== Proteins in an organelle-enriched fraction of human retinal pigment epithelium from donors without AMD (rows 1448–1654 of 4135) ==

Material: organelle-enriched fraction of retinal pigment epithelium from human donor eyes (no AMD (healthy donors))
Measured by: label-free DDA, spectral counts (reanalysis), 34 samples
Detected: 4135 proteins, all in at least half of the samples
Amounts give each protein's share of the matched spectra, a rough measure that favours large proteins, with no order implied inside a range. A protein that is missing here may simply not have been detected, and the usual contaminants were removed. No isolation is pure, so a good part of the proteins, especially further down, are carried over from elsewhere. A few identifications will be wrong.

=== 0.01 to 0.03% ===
Alanine--tRNA ligase, mitochondrial (AARS2): known location: mitochondrion; Phospholipid-transporting ATPase ABCA7 (ABCA7): known location: cell membrane and Golgi; ATP-binding cassette sub-family B member 10, mitochondrial (ABCB10): known location: mitochondrion; Mitochondrial potassium channel ATP-binding subunit (ABCB8): known location: mitochondrion; ATP-binding cassette sub-family F member 1 (ABCF1): known location: cytoplasm and nucleus; Active breakpoint cluster region-related protein (ABR): known location: cell projection and dendritic spine; Acetyl-coenzyme A synthetase 2-like, mitochondrial (ACSS1): known location: mitochondrion; Alpha-centractin (ACTR1A): known location: cytoplasm and cytoskeleton; Aminoacylase-1 (ACY1): known location: cytoplasm; Adiponectin receptor protein 1 (ADIPOR1): known location: cell membrane; A-kinase anchor protein 9 (AKAP9): known location: Golgi and cytoplasm; Delta-1-pyrroline-5-carboxylate synthase (ALDH18A1): known location: mitochondrion; Cytosolic 10-formyltetrahydrofolate dehydrogenase (ALDH1L1): known location: cytoplasm and cytosol; DNA repair nuclease/redox regulator APEX1 (APEX1): known location: nucleus and nucleolus; Rho GTPase-activating protein 18 (ARHGAP18): known location: cytoplasm; ADP-ribosylation factor-like protein 1 (ARL1): known location: Golgi and membrane; ADP-ribosylation factor-like protein 8B (ARL8B): known location: late endosome membrane and lysosome; Armadillo repeat-containing protein 10 (ARMC10): known location: endoplasmic reticulum and mitochondrion; Actin-related protein 2/3 complex subunit 3 (ARPC3): known location: cytoplasm and cytoskeleton; Phospholipid-transporting ATPase IH (ATP11A): known location: cell membrane and early endosome; Sodium/potassium-transporting ATPase subunit beta-2 (ATP1B2): known location: cell membrane.
Sodium/potassium-transporting ATPase subunit beta-3 (ATP1B3): known location: apical cell membrane and basolateral cell membrane; ATP synthase F(0) complex subunit k, mitochondrial (ATP5MK): known location: mitochondrion; ATP synthase mitochondrial F1 complex assembly factor 1 (ATPAF1): known location: mitochondrion; Lipid droplet-regulating VLDL assembly factor AUP1 (AUP1): known location: endoplasmic reticulum and lipid droplet; Beta-1,4-galactosyltransferase 1 (B4GALT1): known location: Golgi and cell membrane; BAR/IMD domain-containing adapter protein 2 (BAIAP2): known location: cytoplasm and membrane; Golgi-resident adenosine 3',5'-bisphosphate 3'-phosphatase (BPNT2): known location: Golgi; Carbonic anhydrase 2 (CA2): known location: cytoplasm and cell membrane; Multifunctional protein CAD (CAD): known location: cytoplasm and nucleus; Calpain-1 catalytic subunit (CAPN1): known location: cytoplasm and cell membrane; Peripheral plasma membrane protein CASK (CASK): known location: nucleus and cytoplasm; 3-oxoacyl-[acyl-carrier-protein] reductase (CBR4): known location: mitochondrion; Coiled-coil and C2 domain-containing protein 1A (CC2D1A): known location: cytoplasm and nucleus; Coiled-coil domain-containing protein 90B, mitochondrial (CCDC90B): known location: mitochondrion; Vacuolar fusion protein CCZ1 homolog (CCZ1): known location: lysosome; CD59 glycoprotein (CD59): known location: cell membrane and secreted; Cadherin EGF LAG seven-pass G-type receptor 2 (CELSR2): known location: cell membrane; Complement factor I (CFI): known location: secreted and extracellular space; Mitochondrial intermembrane space import and assembly protein 40 (CHCHD4): known location: mitochondrion; Creatine kinase S-type, mitochondrial (CKMT2): known location: mitochondrion; Chloride intracellular channel protein 1 (CLIC1): known location: nucleus and cytoplasm.
Mitochondrial disaggregase (CLPB): known location: mitochondrion; Lipid scramblase CLPTM1L (CLPTM1L): known location: endoplasmic reticulum; Clathrin light chain B (CLTB): known location: cytoplasmic vesicle membrane and membrane; Connector enhancer of kinase suppressor of ras 3 (CNKSR3): known location: cytoplasm and apical cell membrane; Bifunctional coenzyme A synthase (COASY): known location: cytoplasm and mitochondrion; Coatomer subunit epsilon (COPE): known location: cytoplasm and Golgi; Coatomer subunit gamma-2 (COPG2): known location: cytoplasm and cytosol; Protein crumbs homolog 2 (CRB2): known location: apical cell membrane and cytoplasm; Peroxisomal carnitine O-octanoyltransferase (CROT): known location: peroxisome; Cold shock domain-containing protein E1 (CSDE1): known location: cytoplasm and stress granule; Casein kinase II subunit alpha (CSNK2A1): known location: nucleus; Chondroitin sulfate proteoglycan 5 (CSPG5): known location: cell membrane and synaptic cell membrane; Catenin delta-2 (CTNND2): known location: nucleus and cell junction; Lysosomal protective protein (CTSA): known location: lysosome; Small ribosomal subunit protein mS29 (DAP3): known location: mitochondrion; Drebrin (DBN1): known location: cytoplasm and cell projection; Drebrin-like protein (DBNL): known location: cytoplasm and cytoskeleton; Discoidin domain-containing receptor 2 (DDR2): known location: cell membrane; ATP-dependent RNA helicase DDX19A (DDX19A): known location: cytoplasm and nucleus; D-glutamate cyclase, mitochondrial (DGLUCY): known location: mitochondrion; Dehydrogenase/reductase SDR family member 13 (DHRS13): known location: secreted.
Dehydrogenase/reductase SDR family member 4 (DHRS4): known location: peroxisome and nucleus; DnaJ homolog subfamily B member 12 (DNAJB12): known location: endoplasmic reticulum and nucleus; Dihydropyrimidinase-related protein 3 (DPYSL3): known location: cytoplasm and cell projection; Dynein light chain 2, cytoplasmic (DYNLL2): known location: cytoplasm and cytoskeleton; 3-beta-hydroxysteroid-Delta(8),Delta(7)-isomerase (EBP): known location: endoplasmic reticulum and nucleus; Enoyl-CoA hydratase domain-containing protein 2, mitochondrial (ECHDC2): known location: mitochondrion; EH domain-containing protein 1 (EHD1): known location: recycling endosome membrane and early endosome membrane; Protein 4.1 (EPB41): known location: cytoplasm and cytoskeleton; Exonuclease 3'-5' domain-containing protein 2 (EXD2): known location: mitochondrion and nucleus; Nuclease EXOG, mitochondrial (EXOG): known location: mitochondrion; Protein FAM8A1 (FAM8A1): known location: membrane; Peptidyl-prolyl cis-trans isomerase FKBP9 (FKBP9): known location: endoplasmic reticulum; Filamin-C (FLNC): known location: cytoplasm and membrane; Ferritin light chain (FTL): known location: cytoplasmic vesicle and autophagosome; RNA-binding protein FXR1 (FXR1): known location: cytoplasm and cytoplasmic ribonucleoprotein granule; Non-lysosomal glucosylceramidase (GBA2): known location: endoplasmic reticulum and Golgi; Growth hormone-inducible transmembrane protein (GHITM): known location: mitochondrion; Guanine nucleotide-binding protein G(T) subunit gamma-T1 (GNGT1): known location: cell membrane; Golgi pH regulator A (GPR89A): known location: Golgi; G-protein coupled receptor family C group 5 member C (GPRC5C): known location: cell membrane and cytoplasmic vesicle membrane; GRAM domain-containing protein 2B (GRAMD2B).
Glutathione S-transferase omega-1 (GSTO1): known location: cytoplasm and cytosol; Beta-glucuronidase (GUSB): known location: lysosome; Histone H1.10 (H1-10): known location: nucleus and chromosome; Protein-cysteine N-palmitoyltransferase HHAT-like protein (HHATL): known location: endoplasmic reticulum; Heme oxygenase 1 (HMOX1): known location: endoplasmic reticulum; GTPase HRas (HRAS): known location: cell membrane and Golgi; Immunoglobulin heavy constant alpha 1 (IGHA1): known location: secreted and cell membrane; L-2-hydroxyglutarate dehydrogenase, mitochondrial (L2HGDH): known location: mitochondrion; LETM1 domain-containing protein 1 (LETMD1): known location: mitochondrion and nucleus; Galectin-1 (LGALS1): known location: secreted and extracellular space; LLGL scribble cell polarity complex component 2 (LLGL2): known location: cytoplasm; Prelamin-A/C (LMNA): known location: nucleus and nucleoplasm; Leucyl-cystinyl aminopeptidase (LNPEP): known location: cell membrane and secreted; Leucine-rich repeat and calponin homology domain-containing protein 4 (LRCH4): known location: cell membrane; Microtubule-associated protein RP/EB family member 1 (MAPRE1): known location: cytoplasm and cytoskeleton; Tyrosine-protein kinase Mer (MERTK): known location: cell membrane; Mitofusin-1 (MFN1): known location: mitochondrion and cytoplasm; Corrinoid adenosyltransferase MMAB (MMAB): known location: mitochondrion; Large ribosomal subunit protein uL13m (MRPL13): known location: mitochondrion; Large ribosomal subunit protein bL19m (MRPL19): known location: mitochondrion; Large ribosomal subunit protein mL38 (MRPL38): known location: mitochondrion.
Large ribosomal subunit protein mL39 (MRPL39): known location: mitochondrion; Large ribosomal subunit protein uL4m (MRPL4): known location: mitochondrion; Large ribosomal subunit protein uL29m (MRPL47): known location: mitochondrion; Small ribosomal subunit protein mS27 (MRPS27): known location: cytoplasm and mitochondrion; Small ribosomal subunit protein mS31 (MRPS31): known location: mitochondrion; Metaxin-3 (MTX3): known location: mitochondrion; N-acylethanolamine-hydrolyzing acid amidase (NAAA): known location: lysosome and membrane; NADH dehydrogenase [ubiquinone] 1 alpha subcomplex assembly factor 3 (NDUFAF3): known location: nucleus and mitochondrion; 5'-nucleotidase domain-containing protein 3 (NT5DC3); Cancer-related nucleoside-triphosphatase (NTPCR); Poly [ADP-ribose] polymerase 1 (PARP1): known location: chromosome and nucleus; Phosphoenolpyruvate carboxykinase [GTP], mitochondrial (PCK2): known location: mitochondrion; Platelet-derived growth factor receptor beta (PDGFRB): known location: cell membrane and cytoplasmic vesicle; Peroxisomal biogenesis factor 3 (PEX3): known location: peroxisome; Phosphorylase b kinase regulatory subunit alpha, skeletal muscle isoform (PHKA1): known location: cell membrane; Phosphatidylinositol-binding clathrin assembly protein (PICALM): known location: cell membrane and membrane; GPI-anchor transamidase component PIGT (PIGT): known location: endoplasmic reticulum; Type 1 phosphatidylinositol 4,5-bisphosphate 4-phosphatase (PIP4P1): known location: late endosome membrane and lysosome; Multifunctional procollagen lysine hydroxylase and glycosyltransferase LH3 (PLOD3): known location: rough endoplasmic reticulum and endoplasmic reticulum; Mitochondrial-processing peptidase subunit beta (PMPCB): known location: mitochondrion; Serum paraoxonase/arylesterase 1 (PON1): known location: secreted and extracellular space.
Liprin-beta-2 (PPFIBP2); Protoporphyrinogen oxidase (PPOX): known location: mitochondrion; Peripherin-2 (PRPH2): known location: membrane and cell projection; Ribose-phosphate pyrophosphokinase 1 (PRPS1); Proteasome subunit alpha type-1 (PSMA1): known location: cytoplasm and nucleus; Proteasome subunit alpha type-6 (PSMA6): known location: cytoplasm and nucleus; Proteasome subunit beta type-3 (PSMB3): known location: cytoplasm and nucleus; Small ribosomal subunit protein mS39 (PTCD3): known location: mitochondrion; Receptor-type tyrosine-protein phosphatase mu (PTPRM): known location: cell membrane; Receptor-type tyrosine-protein phosphatase zeta (PTPRZ1): known location: cell membrane and secreted; Glycogen phosphorylase, brain form (PYGB); Ras-related protein Rab-6B (RAB6B): known location: Golgi and endoplasmic reticulum; RNA-binding protein 47 (RBM47): known location: nucleus and cytoplasm; RNA-binding motif protein, X chromosome (RBMX): known location: nucleus; RAD50-interacting protein 1 (RINT1): known location: cytoplasm and endoplasmic reticulum; Ribonuclease pancreatic (RNASE1): known location: secreted; E3 ubiquitin-protein ligase RNF13 (RNF13): known location: endoplasmic reticulum and late endosome membrane; RNA-binding protein RO60 (RO60): known location: cytoplasm; Tyrosine-protein kinase transmembrane receptor ROR2 (ROR2): known location: cell membrane; Large ribosomal subunit protein eL13 (RPL13): known location: cytoplasm; Large ribosomal subunit protein uL14 (RPL23): known location: cytoplasm.
Large ribosomal subunit protein eL24 (RPL24): known location: cytoplasm; Large ribosomal subunit protein uL24 (RPL26): known location: cytoplasm; Large ribosomal subunit protein eL30 (RPL30): known location: cytoplasm; Large ribosomal subunit protein uL29 (RPL35): known location: cytoplasm; Large ribosomal subunit protein eL36 (RPL36): known location: cytoplasm and cytosol; Small ribosomal subunit protein eS10 (RPS10): known location: cytoplasm and nucleus; Small ribosomal subunit protein eS12 (RPS12): known location: cytoplasm and nucleus; Small ribosomal subunit protein uS11 (RPS14): known location: cytoplasm and nucleus; Small ribosomal subunit protein uS13 (RPS18): known location: cytoplasm; Small ribosomal subunit protein eS19 (RPS19): known location: cytoplasm and nucleus; Small ribosomal subunit protein uS7 (RPS5): known location: cytoplasm and nucleus; RNA transcription, translation and transport factor protein (RTRAF): known location: nucleus and cytoplasm; RUN and FYVE domain-containing protein 1 (RUFY1): known location: early endosome membrane; RuvB-like 2 (RUVBL2): known location: nucleus and nucleoplasm; Protein S100-B (S100B): known location: cytoplasm and nucleus; Store-operated calcium entry-associated regulatory factor (SARAF): known location: endoplasmic reticulum; SAM and SH3 domain-containing protein 1 (SASH1): known location: cytoplasm; Sec1 family domain-containing protein 2 (SCFD2); Protein SCO1 homolog, mitochondrial (SCO1): known location: mitochondrion; Protein SEC13 homolog (SEC13): known location: cytoplasmic vesicle and copii-coated vesicle membrane; Protein transport protein Sec23B (SEC23B): known location: cytoplasmic vesicle and copii-coated vesicle membrane.
Protein transport protein Sec24A (SEC24A): known location: cytoplasmic vesicle and copii-coated vesicle membrane; Alpha-1-antichymotrypsin (SERPINA3): known location: secreted; Sestrin-3 (SESN3): known location: cytoplasm; SH3 domain-containing kinase-binding protein 1 (SH3KBP1): known location: cytoplasm and cytoskeleton; Serine hydroxymethyltransferase, mitochondrial (SHMT2): known location: mitochondrion and cytoplasm; S-phase kinase-associated protein 1 (SKP1); Peroxisomal membrane protein PMP34 (SLC25A17): known location: cytoplasm and peroxisome; Solute carrier family 2, facilitated glucose transporter member 12 (SLC2A12): known location: cell membrane and endomembrane system; Proton-coupled zinc antiporter SLC30A9, mitochondrial (SLC30A9): known location: mitochondrion and nucleus; Sodium-coupled neutral amino acid transporter 3 (SLC38A3): known location: cell membrane and basolateral cell membrane; Band 3 anion transport protein (SLC4A1): known location: cell membrane and basolateral cell membrane; Electrogenic sodium bicarbonate cotransporter 1 (SLC4A4): known location: basolateral cell membrane and cell membrane; Sphingomyelin phosphodiesterase 2 (SMPD2): known location: cell membrane; Sorting nexin-2 (SNX2): known location: early endosome membrane and cell projection; Sorting nexin-3 (SNX3): known location: early endosome and cytoplasmic vesicle; Protein spinster homolog 1 (SPNS1): known location: lysosome and mitochondrion; CMP-N-acetylneuraminate-beta-galactosamide-alpha-2,3-sialyltransferase 4 (ST3GAL4): known location: Golgi and secreted; Striatin (STRN): known location: cytoplasm and membrane; Syntaxin-binding protein 4 (STXBP4): known location: cytoplasm; Transmembrane anterior posterior transformation protein 1 homolog (TAPT1): known location: cytoplasm and cytoskeleton; V-type proton ATPase 116 kDa subunit a 3 (TCIRG1): known location: membrane.
Complex I assembly factor TIMMDC1, mitochondrial (TIMMDC1): known location: mitochondrion; Toll-like receptor 3 (TLR3): known location: endoplasmic reticulum and endosome membrane; Transmembrane protein with metallophosphoesterase domain (TMPPE): known location: membrane; Tensin-3 (TNS3): known location: cell junction and focal adhesion; Tumor protein D52 (TPD52); Trafficking protein particle complex subunit 12 (TRAPPC12): known location: endoplasmic reticulum and nucleus; Trafficking protein particle complex subunit 4 (TRAPPC4): known location: postsynaptic cell membrane and Golgi; Thioredoxin domain-containing protein 12 (TXNDC12): known location: endoplasmic reticulum; Thioredoxin domain-containing protein 15 (TXNDC15): known location: cell projection and cilium membrane; Valine--tRNA ligase (VARS1); Vacuolar protein sorting-associated protein 18 homolog (VPS18): known location: late endosome membrane and lysosome; Vacuolar protein sorting-associated protein 51 homolog (VPS51): known location: Golgi and recycling endosome; WASH complex subunit 4 (WASHC4): known location: early endosome; WD repeat-containing protein 11 (WDR11): known location: cytoplasm and cytoskeleton; X-ray repair cross-complementing protein 5 (XRCC5): known location: nucleus and nucleolus; Tyrosine--tRNA ligase, mitochondrial (YARS2): known location: mitochondrion; Y-box-binding protein 1 (YBX1): known location: cytoplasm and nucleus; ATP-dependent zinc metalloprotease YME1L1 (YME1L1): known location: mitochondrion.